Title: Polr1c (DNA-directed RNA polymerases I and III subunit RPAC1) in Rattus norvegicus

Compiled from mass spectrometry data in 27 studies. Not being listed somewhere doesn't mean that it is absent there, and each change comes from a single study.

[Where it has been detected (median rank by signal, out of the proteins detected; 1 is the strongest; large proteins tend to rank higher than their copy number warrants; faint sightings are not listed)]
  NR8383 cells | rank 1700 of 6000 (1 study)
  heart primordium | rank 1900 of 7200 (1 study)
  RCS cells | rank 1300 of 3400 (1 study)
  INS-1E cells | rank 1800 of 6300 (2 studies, 1600 to 2000)
  PC12 cells | rank 1400 of 3700 (2 studies, 1200 to 1700)
  oligodendrocyte precursor cells | rank 1500 of 3400 (1 study)
  testis | rank 1700 of 4400 (2 studies, 1400 to 1900)
  spermatocytes | rank 1800 of 4300 (1 study)
  bone marrow mesenchymal stromal cells | rank 2300 of 7300 (1 study)
  Sertoli cells | rank 1800 of 4400 (1 study)
  INS-1 cells | rank 1900 of 5000 (1 study)
  atrial cardiomyocytes | rank 1800 of 4400 (1 study)
  astrocytes | rank 1700 of 3700 (1 study)
  cultured neuronal cells | rank 2300 of 6300 (1 study)
  primitive heart tube | rank 2500 of 7100 (1 study)
  cardiac fibroblasts | rank 1600 of 2800 (1 study)
  R28 cells | rank 2100 of 4200 (1 study)
  cardiomyocytes | rank 2100 of 4000 (3 studies, 2000 to 3100)
  spermatids | rank 2300 of 4200 (1 study)
  kidney | rank 3500 of 6500 (2 studies, 3000 to 4100)
  cerebellum molecular layer | rank 3500 of 5100 (1 study)
  heart | rank 4200 of 6700 (1 study)
  hippocampus | rank 4900 of 8500 (2 studies)
  lung | rank 5000 of 7600 (2 studies, 3400 to 6700)

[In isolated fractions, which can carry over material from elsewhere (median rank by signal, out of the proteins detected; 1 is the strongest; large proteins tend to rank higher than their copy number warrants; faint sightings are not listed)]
  INS-1E cells, cytoplasm | rank 1400 of 6800 (1 study)
  INS-1E cells, membranes | rank 2000 of 9300 (1 study)

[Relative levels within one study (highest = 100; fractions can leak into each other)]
  testis 100, kidney 50, lung 39, skeletal muscle 32
  fractions of INS-1E cells: cytoplasm 100, whole 54, membranes 50, nucleus 19

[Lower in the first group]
  angiotumoroids of primary rat breast tumor cells co-cultured with adipose-derived microvascular fragments in low-attachment culture vs spheroids of rat adipose-derived microvascular fragments grown in low-attachment culture | angiotumoroid (tumor cells plus microvascular fragments) vs microvascular fragment spheroid | 1.7-fold (n=4)

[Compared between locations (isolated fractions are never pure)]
  Rattus norvegicus INS-1E cells | nucleus vs total lysate | 2.9-fold lower (n=3)
  Rattus norvegicus | testis vs kidney | 2.1-fold higher (n=4)